Title: Trypanosoma cruzi Methyltransferase (Tc00.1047053505683.10) [Q4CLW8]

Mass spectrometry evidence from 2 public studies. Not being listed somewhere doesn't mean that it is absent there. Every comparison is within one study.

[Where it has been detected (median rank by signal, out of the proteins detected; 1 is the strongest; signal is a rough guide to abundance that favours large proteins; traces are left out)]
  epimastigotes | rank 36 of 7500 (1 study)
  cultured cells | rank 46 of 1900 (1 study)
  trypomastigotes | rank 140 of 3400 (1 study)
  cultured cells | rank 100 of 1900 (1 study)
  amastigotes | rank 440 of 4700 (1 study)

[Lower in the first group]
  amastigote vs epimastigote stage, in Trypanosoma cruzi CL Brener parasites: 9.7× (n=8)